# ND-AGGG GEO11417p1 in Drosophila melanogaster

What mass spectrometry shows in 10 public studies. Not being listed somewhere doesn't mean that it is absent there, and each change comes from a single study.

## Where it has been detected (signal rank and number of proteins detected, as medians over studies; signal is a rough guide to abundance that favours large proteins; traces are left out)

  whole body | rank 710 of 4300 (2 studies, 650 to 770)
  flight muscle | rank 670 of 2200 (1 study)
  prepupa | rank 1300 of 6900 (1 study)
  larva | rank 1600 of 5100 (2 studies, 1500 to 1700)
  head | rank 2200 of 5300 (3 studies, 640 to 2800)
  testis | rank 2900 of 5700 (1 study)

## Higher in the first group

  dissected guts of adult female Drosophila melanogaster; P. entomophila infection (16 h) vs uninfected: 1.9× (n=5)
  whole third instar Drosophila melanogaster larvae; heterozygous atg2 mutation vs mtDNA mutator alone: 1.7× (n=4)
  whole third instar Drosophila melanogaster larvae; heterozygous dilp1 mutation vs mtDNA mutator alone: 1.5× (n=4)

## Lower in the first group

  fat body of third instar Drosophila melanogaster larvae; POLγ exonuclease-deficient mtDNA mutator vs tamas wild-type control: 1.5× (n=4)
  indirect flight muscles of adult Drosophila melanogaster; salm knockdown vs wild type: 2.9× (n=2)
  whole third instar Drosophila melanogaster larvae; POLγ exonuclease-deficient mtDNA mutator vs tamas wild-type control: 2.9× (n=4)

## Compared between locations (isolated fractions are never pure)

  Drosophila melanogaster; jump muscle vs flight muscle: 11× lower (n=2)